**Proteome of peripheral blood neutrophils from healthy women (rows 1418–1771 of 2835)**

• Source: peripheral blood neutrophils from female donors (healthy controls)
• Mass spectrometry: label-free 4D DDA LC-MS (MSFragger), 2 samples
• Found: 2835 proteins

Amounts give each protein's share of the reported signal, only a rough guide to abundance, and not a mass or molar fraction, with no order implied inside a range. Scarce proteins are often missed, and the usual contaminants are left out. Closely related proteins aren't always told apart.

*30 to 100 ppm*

| Gene | Protein name |
| --- | --- |
| A0A1V0E3Z3 | ABC-type antigen peptide transporter |
| A0A5C2G4Z7 | IGL c1373_light_IGKV3-20_IGKJ2 |
| A1BG | Alpha-1B-glycoprotein |
| AARS1 | Alanine--tRNA ligase, cytoplasmic |
| ABCF1 | ATP-binding cassette sub-family F member 1 |
| ACAD9 | Acyl-CoA dehydrogenase family member 9 |
| ACADS | Short-chain specific acyl-CoA dehydrogenase, mitochondrial |
| ACAP1 | Arf-GAP with coiled-coil, ANK repeat and PH domain-containing protein 1 |
| ACOT9 | Acyl-coenzyme A thioesterase 9, mitochondrial |
| ACP1 | Low molecular weight phosphotyrosine protein phosphatase |
| ACSL3 | Fatty acid CoA ligase Acsl3 |
| ACSL4 | Long-chain-fatty-acid--CoA ligase 4 |
| ACSS1 | Acetyl-coenzyme A synthetase 2-like, mitochondrial |
| ACTR1B | Beta-centractin |
| ADSL | Adenylosuccinate lyase |
| AFP | Alpha fetoprotein |
| AGL | Glycogen debranching enzyme |
| AGPAT2 | 1-acyl-sn-glycerol-3-phosphate acyltransferase beta |
| AHSG | Alpha-2-HS-glycoprotein |
| AIF1 | Allograft inflammatory factor 1 |
| ALG5 | Dolichyl-phosphate beta-glucosyltransferase |
| ANKFY1 | Rabankyrin-5 |
| ANKRD13A | Ankyrin repeat domain-containing protein 13A |
| ANKRD22 | Ankyrin repeat domain-containing protein 22 |
| ANTXR2 | Anthrax toxin receptor 2 |
| AP1G1 | AP-1 complex subunit gamma-1 |
| AP3B1 | AP-3 complex subunit beta-1 |
| APBB1IP | Amyloid beta A4 precursor protein-binding family B member 1-interacting protein |
| APOD | Apolipoprotein D |
| APPL1 | DCC-interacting protein 13-alpha |
| ARSA | Arylsulfatase A |
| ASAH1 | Acid ceramidase |
| ASL | Argininosuccinate lyase |
| ATG3 | Ubiquitin-like-conjugating enzyme ATG3 |
| ATM | Serine-protein kinase ATM |
| ATP5MF | ATP synthase F(0) complex subunit f, mitochondrial |
| ATP6V1H | V-type proton ATPase subunit H |
| ATP8B4 | Probable phospholipid-transporting ATPase IM |
| B2R858 | RNA helicase |
| B2RB47 | AMP deaminase |
| B3KT21 | BH3-interacting domain death agonist |
| B4DE02 | Annexin |
| BAX | Apoptosis regulator BAX |
| BDH1 | D-beta-hydroxybutyrate dehydrogenase, mitochondrial |
| BICD2 | Protein bicaudal D homolog 2 |
| BLVRA | Biliverdin reductase A |
| BOLA2B | BolA family member 2B |
| BPGM | Bisphosphoglycerate mutase |
| BZW1 | eIF5-mimic protein 2 |
| CAD | Multifunctional protein CAD |
| CANT1 | Soluble calcium-activated nucleotidase 1 |
| CARHSP1 | Calcium-regulated heat-stable protein 1 |
| CASP3 | Caspase-3 |
| CAST | Calpastatin |
| CBX1 | Chromobox protein homolog 1 |
| CCAR2 | Cell cycle and apoptosis regulator protein 2 |
| CCDC88A | Girdin |
| CD300A | CMRF35-like molecule 8 |
| CD74-Ntrk1 | Tyrosine-protein kinase receptor |
| CDC37 | Hsp90 co-chaperone Cdc37 |
| CEACAM3 | Cell adhesion molecule CEACAM3 |
| CERT1 | Ceramide transfer protein |
| CHMP1A | Charged multivesicular body protein 1a |
| CHMP1B | Charged multivesicular body protein 1b |
| CHMP2A | Charged multivesicular body protein 2a |
| CLC | Galectin-10 |
| COLGALT1 | Procollagen galactosyltransferase 1 |
| COPS3 | COP9 signalosome complex subunit 3 |
| COPS4 | COP9 signalosome complex subunit 4 |
| COPZ1 | Coatomer subunit zeta-1 |
| CP | Ceruloplasmin |
| CPSF6 | Cleavage and polyadenylation specificity factor subunit 6 |
| CPSF7 | Cleavage and polyadenylation specific factor 7 |
| CREB1 | Cyclic AMP-responsive element-binding protein 1 |
| CSNK1A1 | Casein kinase I isoform alpha |
| CUL2 | Cullin-2 |
| CUL3 | Cullin-3 |
| CUL5 | Cullin-5 |
| CXCR2 | C-X-C chemokine receptor type 2 |
| CYBRD1 | Plasma membrane ascorbate-dependent reductase CYBRD1 |
| CYTH1 | Cytohesin 1 |
| DAZAP1 | DAZ-associated protein 1 |
| DBI | Acyl-CoA-binding protein |
| DENND10 | DENN domain-containing protein 10 |
| DGAT1 | Diacylglycerol O-acyltransferase 1 |
| DHX15 | ATP-dependent RNA helicase DHX15 |
| DKFZp686L0869 | isoleucine--tRNA ligase |
| DNAJB1 | DnaJ homolog subfamily B member 1 |
| DNM1L | DNM1L protein |
| DOCK5 | Dedicator of cytokinesis protein 5 |
| DOP1B | Protein DOP1B |
| DPP3 | Dipeptidyl peptidase 3 |
| DTYMK | Thymidylate kinase |
| ECHDC1 | Ethylmalonyl-CoA decarboxylase |
| EIF3CL | Eukaryotic translation initiation factor 3 subunit C-like protein |
| EIF3F | Eukaryotic translation initiation factor 3 subunit F |
| EIF4G2 | Eukaryotic translation initiation factor 4 gamma 2 |
| ELAVL1 | ELAV-like protein 1 |
| ELMO2 | Engulfment and cell motility protein 2 |
| ELOB | Elongin-B |
| EMC1 | ER membrane protein complex subunit 1 |
| EML2 | Echinoderm microtubule-associated protein-like 2 |
| FAH | Fumarylacetoacetase |
| FAM120A | Constitutive coactivator of PPAR-gamma-like protein 1 |
| FARSB | Phenylalanine--tRNA ligase beta subunit |
| FCGR1A | High affinity immunoglobulin gamma Fc receptor I |
| FCGR2A | Low affinity immunoglobulin gamma Fc region receptor II-a |
| FGD3 | FYVE, RhoGEF and PH domain-containing protein 3 |
| FGFR1OP2 | FGFR1 oncogene partner 2 |
| FUCA2 | Plasma alpha-L-fucosidase |
| FYB | FYB protein |
| GAA | Lysosomal alpha-glucosidase |
| GABARAPL2 | Gamma-aminobutyric acid receptor-associated protein-like 2 |
| GARS1 | Glycine--tRNA ligase |
| GCLM | Glutamate--cysteine ligase regulatory subunit |
| GET3 | ATPase GET3 |
| GLB1 | Beta-galactosidase |
| GP5 | Platelet glycoprotein V |
| GPAA1 | GPI-anchor transamidase component GPAA1 |
| GPAT3 | Glycerol-3-phosphate acyltransferase 3 |
| GPS1 | COP9 signalosome complex subunit 1 |
| GRHPR | Glyoxylate reductase/hydroxypyruvate reductase |
| GSDMD | Gasdermin-D |
| H3BN98 | 40S ribosomal protein S15a |
| H3BNC9 | 40S ribosomal protein S17 |
| HARS1 | histidine--tRNA ligase |
| HEBP2 | Heme-binding protein 2 |
| HECTD3 | E3 ubiquitin-protein ligase HECTD3 |
| HERC4 | Probable E3 ubiquitin-protein ligase HERC4 |
| HGS | Hepatocyte growth factor-regulated tyrosine kinase substrate |
| HIBADH | 3-hydroxyisobutyrate dehydrogenase, mitochondrial |
| HIBCH | 3-hydroxyisobutyryl-CoA hydrolase, mitochondrial |
| HIP1 | Huntingtin-interacting protein 1 |
| HOOK3 | Protein Hook homolog 3 |
| HSPB1 | Heat shock protein beta-1 |
| IDH3A | Isocitrate dehydrogenase [NAD] subunit alpha, mitochondrial |
| IGSF6 | Immunoglobulin superfamily member 6 |
| IL17RA | Interleukin-17 receptor A |
| INF2 | Inverted formin 2 |
| IPO5 | Importin-5 |
| IPO7 | Importin-7 |
| IQSEC1 | IQ motif and SEC7 domain-containing protein 1 |
| IRAG2 | Inositol 1,4,5-triphosphate receptor associated 2 |
| ITGA6 | Integrin alpha-6 |
| ITM2B | Integral membrane protein 2B |
| ITPR2 | Inositol 1,4,5-trisphosphate-gated calcium channel ITPR2 |
| IVD | Isovaleryl-CoA dehydrogenase, mitochondrial |
| K7EKS7 | 60S ribosomal protein L22 |
| KARS1 | Lysine--tRNA ligase |
| KPNA4 | Importin subunit alpha-3 |
| LACTB | Serine beta-lactamase-like protein LACTB, mitochondrial |
| LAP3 | Cytosol aminopeptidase |
| LARS1 | Leucine--tRNA ligase, cytoplasmic |
| LEMD2 | LEM domain-containing protein 2 |
| LGALS9 | Galectin-9 |
| LILRA6 | Leukocyte immunoglobulin-like receptor subfamily A member 6 |
| LMNA | Prelamin-A/C |
| LPCAT1 | Lysophosphatidylcholine acyltransferase 1 |
| LRBA | LPS responsive beige-like anchor protein |
| LRCH4 | Leucine-rich repeat and calponin homology domain-containing protein 4 |
| LRRC47 | Leucine-rich repeat-containing protein 47 |
| LRRC57 | Leucine-rich repeat-containing protein 57 |
| LRRFIP2 | Leucine-rich repeat flightless-interacting protein 2 |
| LSM2 | U6 snRNA-associated Sm-like protein LSm2 |
| LSM6 | U6 snRNA-associated Sm-like protein LSm6 |
| LY75 | Lymphocyte antigen 75 |
| LYPLA1 | Acyl-protein thioesterase 1 |
| M6PR | Cation-dependent mannose-6-phosphate receptor |
| MAOB | Amine oxidase [flavin-containing] B |
| MAP2K1 | Dual specificity mitogen-activated protein kinase kinase 1 |
| MAPKAPK3 | MAP kinase-activated protein kinase 3 |
| MBOAT2 | Membrane-bound glycerophospholipid O-acyltransferase 2 |
| MFSD10 | Major facilitator superfamily domain-containing protein 10 |
| MIA2 | Melanoma inhibitory activity protein 2 |
| MICU1 | Calcium uptake protein 1, mitochondrial |
| MICU2 | Calcium uptake protein 2, mitochondrial |
| MIF | Macrophage migration inhibitory factor |
| MYO9B | Unconventional myosin-IXb |
| NANS | N-acetylneuraminate-9-phosphate synthase |
| NCBP1 | Nuclear cap-binding protein subunit 1 |
| NCLN | BOS complex subunit NCLN |
| NDUFA10 | NADH dehydrogenase [ubiquinone] 1 alpha subcomplex subunit 10, mitochondrial |
| NDUFA12 | NADH dehydrogenase [ubiquinone] 1 alpha subcomplex subunit 12 |
| NDUFA13 | NADH dehydrogenase [ubiquinone] 1 alpha subcomplex subunit 13 |
| NDUFA6 | NADH dehydrogenase [ubiquinone] 1 alpha subcomplex subunit 6 |
| NDUFA8 | NADH dehydrogenase [ubiquinone] 1 alpha subcomplex subunit 8 |
| NDUFA9 | NADH dehydrogenase [ubiquinone] 1 alpha subcomplex subunit 9, mitochondrial |
| NDUFB11 | NADH dehydrogenase [ubiquinone] 1 beta subcomplex subunit 11, mitochondrial |
| NDUFB6 | NADH dehydrogenase [ubiquinone] 1 beta subcomplex subunit 6 |
| NDUFB8 | NADH dehydrogenase [ubiquinone] 1 beta subcomplex subunit 8, mitochondrial |
| NDUFS5 | NADH dehydrogenase [ubiquinone] iron-sulfur protein 5 |
| NDUFS8 | NADH dehydrogenase [ubiquinone] iron-sulfur protein 8, mitochondrial |
| NEDD4 | E3 ubiquitin-protein ligase |
| NEXN | Nexilin |
| NFKB2 | Nuclear factor NF-kappa-B p100 subunit |
| NHLRC3 | NHL repeat-containing protein 3 |
| NIPSNAP2 | Protein NipSnap homolog 2 |
| NLRC5 | Protein NLRC5 |
| NLRX1 | NLR family member X1 |
| NRAS | GTPase NRas |
| NRBF2 | Nuclear receptor-binding factor 2 |
| NRDC | Nardilysin |
| NSFL1C | NSFL1 cofactor p47 |
| NUP205 | Nuclear pore complex protein Nup205 |
| NUP214 | Nuclear pore complex protein Nup214 |
| NUP62 | Nuclear pore glycoprotein p62 |
| NUP88 | Nuclear pore complex protein Nup88 |
| NUP98 | Nuclear pore complex protein Nup98-Nup96 |
| OGA | Protein O-GlcNAcase |
| OGFR | Opioid growth factor receptor |
| OLA1 | Obg-like ATPase 1 |
| OSBPL8 | Oxysterol-binding protein-related protein 8 |
| OTUB1 | Ubiquitin thioesterase OTUB1 |
| PAG1 | Phosphoprotein associated with glycosphingolipid-enriched microdomains 1 |
| PAK1 | Serine/threonine-protein kinase PAK 1 |
| PARP4 | Protein mono-ADP-ribosyltransferase PARP4 |
| PCNA | Proliferating cell nuclear antigen |
| PCYT1A | Choline-phosphate cytidylyltransferase A |
| PDLIM7 | PDZ and LIM domain protein 7 |
| PFKFB2 | 6-phosphofructo-2-kinase/fructose-2,6-bisphosphatase 2 |
| PGAM5 | Serine/threonine-protein phosphatase PGAM5, mitochondrial |
| PGRMC1 | Membrane-associated progesterone receptor component 1 |
| PHKG2 | Phosphorylase b kinase gamma catalytic chain, liver/testis isoform |
| PILRA | Paired immunoglobin like type 2 receptor alpha |
| PKN1 | Serine/threonine-protein kinase N1 |
| PLAUR | Urokinase plasminogen activator surface receptor |
| PLG | Plasminogen |
| PPM1A | Protein phosphatase 1A |
| PREB | Guanine nucleotide-exchange factor SEC12 |
| PRKAG1 | 5'-AMP-activated protein kinase subunit gamma-1 |
| PRMT5 | Protein arginine N-methyltransferase 5 |
| PSMD5 | 26S proteasome non-ATPase regulatory subunit 5 |
| PSMD9 | 26S proteasome non-ATPase regulatory subunit 9 |
| PSME3 | PSME3 protein |
| PTBP3 | Polypyrimidine tract-binding protein 3 |
| PTGES3 | Prostaglandin E synthase 3 |
| PTGS1 | Prostaglandin G/H synthase 1 |
| PYCARD | Apoptosis-associated speck-like protein containing a CARD |
| PYGB | Glycogen phosphorylase, brain form |
| RAB3GAP2 | RAB3 GTPase activating non-catalytic protein subunit 2 |
| RAB6B | Ras-related protein Rab-6B |
| RAD23B | UV excision repair protein RAD23 homolog B |
| RALGAPB | Ral GTPase-activating protein subunit beta |
| RAP1GAP2 | Rap1 GTPase-activating protein 2 |
| RAP2C | Ras-related protein Rap-2c |
| RBM25 | RNA-binding protein 25 |
| RCC1 | Regulator of chromosome condensation |
| RCC2 | Protein RCC2 |
| RDH11 | Retinol dehydrogenase 11 |
| REL | Proto-oncogene c-Rel |
| RIPOR2 | Rho family-interacting cell polarization regulator 2 |
| RNF123 | E3 ubiquitin-protein ligase RNF123 |
| ROCK2 | Rho-associated protein kinase 2 |
| RPL12 | Large ribosomal subunit protein uL11 |
| RPL18A | Large ribosomal subunit protein eL20 |
| RPL27 | Large ribosomal subunit protein eL27 |
| RPS10-NUDT3 | diphosphoinositol-polyphosphate diphosphatase |
| RPS11 | Small ribosomal subunit protein uS17 |
| RPS15 | Small ribosomal subunit protein uS19 |
| RPS28 | Small ribosomal subunit protein eS28 |
| RRAGA | Ras-related GTP-binding protein A |
| SAMM50 | Sorting and assembly machinery component 50 homolog |
| SCAMP2 | Secretory carrier-associated membrane protein 2 |
| SCARB2 | Lysosome membrane protein 2 |
| SEC13 | Protein SEC13 homolog |
| SEC23A | Protein transport protein Sec23A |
| SEC31A | Protein transport protein Sec31A |
| SEC63 | Translocation protein SEC63 homolog |
| SELPLG | P-selectin glycoprotein ligand 1 |
| SERPINB8 | Serpin B8 |
| SERPINC1 | Antithrombin-III |
| SF3A2 | Splicing factor 3A subunit 2 |
| SF3B2 | Splicing factor 3B subunit 2 |
| SF3B5 | Splicing factor 3B subunit 5 |
| SH3GLB1 | Endophilin-B1 |
| SIGLEC7 | Sialic acid-binding Ig-like lectin 7 |
| SLC12A6 | Solute carrier family 12 member 6 |
| SLC14A1 | Urea transporter 1 |
| SLC25A1 | Plasma membrane citrate carrier |
| SLC25A6 | ADP/ATP translocase 3 |
| SLC27A3 | Long-chain fatty acid transport protein 3 |
| SLC29A1 | Equilibrative nucleoside transporter 1 |
| SMARCC2 | SWI/SNF complex subunit SMARCC2 |
| SMARCD2 | SWI/SNF-related matrix-associated actin-dependent regulator of chromatin subfamily D member 2 |
| SMARCE1 | SWI/SNF-related matrix-associated actin-dependent regulator of chromatin subfamily E member 1 |
| SNRPA1 | U2 small nuclear ribonucleoprotein A' |
| SNX18 | Sorting nexin-18 |
| SNX6 | Sorting nexin-6 |
| SP100 | Nuclear autoantigen Sp-100 |
| SPG21 | Maspardin |
| SQSTM1 | Sequestosome-1 |
| SRC | Proto-oncogene tyrosine-protein kinase Src |
| SRP54 | Signal recognition particle subunit SRP54 |
| SRSF4 | Serine/arginine-rich splicing factor 4 |
| SSRP1 | FACT complex subunit SSRP1 |
| STAT1 | Signal transducer and activator of transcription 1-alpha/beta |
| STAT5B | Signal transducer and activator of transcription 5B |
| STBD1 | Starch-binding domain-containing protein 1 |
| STK26 | Serine/threonine-protein kinase 26 |
| STK38 | Serine/threonine-protein kinase 38 |
| STX11 | Syntaxin-11 |
| STX4 | Syntaxin-4 |
| STXBP3 | Syntaxin-binding protein 3 |
| SUCLA2 | Succinate--CoA ligase |
| SUPT16H | FACT complex subunit SPT16 |
| SUPT5H | Transcription elongation factor SPT5 |
| SVIP | Small VCP/p97-interacting protein |
| SYNE2 | Nesprin-2 |
| TARM1 | T-cell-interacting, activating receptor on myeloid cells protein 1 |
| TBC1D9B | TBC1 domain family member 9B |
| TESC | Calcineurin B homologous protein 3 |
| TGOLN2 | Trans-Golgi network integral membrane protein 2 |
| THRAP3 | Thyroid hormone receptor-associated protein 3 |
| TIMP1 | Metalloproteinase inhibitor 1 |
| TLR8 | Toll-like receptor 8 |
| TMEM70 | Transmembrane protein 70, mitochondrial |
| TNFAIP6 | Tumor necrosis factor-inducible gene 6 protein |
| TNPO1 | Transportin-1 |
| TOMM40 | Mitochondrial import receptor subunit TOM40 homolog |
| TOR1B | Torsin-1B |
| TRAPPC4 | Trafficking protein particle complex subunit 4 |
| TRAPPC8 | Trafficking protein particle complex subunit 8 |
| TRAPPC9 | Trafficking protein particle complex subunit 9 |
| TRIM21 | E3 ubiquitin-protein ligase TRIM21 |
| TRIM28 | Transcription intermediary factor 1-beta |
| TRIM58 | E3 ubiquitin-protein ligase TRIM58 |
| TRPM2 | TRPM2 protein |
| TRPV2 | Transient receptor potential cation channel subfamily V member 2 |
| TSG101 | Tumor susceptibility gene 101 protein |
| TSPAN14 | Tetraspanin-14 |
| TXNL1 | Thioredoxin-like protein 1 |
| TYMP | Thymidine phosphorylase |
| UBASH3B | Ubiquitin-associated and SH3 domain-containing protein B |
| UPF1 | Regulator of nonsense transcripts 1 |
| VPS13A | Intermembrane lipid transfer protein VPS13A |
| VPS13C | Intermembrane lipid transfer protein VPS13C |
| VPS16 | Vacuolar protein sorting-associated protein 16 homolog |
| VPS18 | Vacuolar protein sorting-associated protein 18 homolog |
| VPS25 | Vacuolar protein-sorting-associated protein 25 |
| VPS28 | Vacuolar protein sorting-associated protein 28 homolog |
| VPS37B | Vacuolar protein sorting-associated protein 37B |
| VPS39 | Vam6/Vps39-like protein |
| VTA1 | Vacuolar protein sorting-associated protein VTA1 homolog |
| VTI1B | Vesicle transport through interaction with t-SNAREs homolog 1B |
| WASHC5 | WASH complex subunit 5 |
| WDFY1 | WD repeat and FYVE domain-containing protein 1 |
| WDR26 | WD repeat-containing protein 26 |
| WNK1 | Serine/threonine-protein kinase WNK1 |
| XPNPEP1 | Xaa-Pro aminopeptidase 1 |
| XPO1 | Exportin-1 |
| XPO7 | Exportin-7 |
| YIPF5 | Protein YIPF5 |
| ZMPSTE24 | CAAX prenyl protease 1 homolog |
| ZZEF1 | Zinc finger ZZ-type and EF-hand domain-containing protein 1 |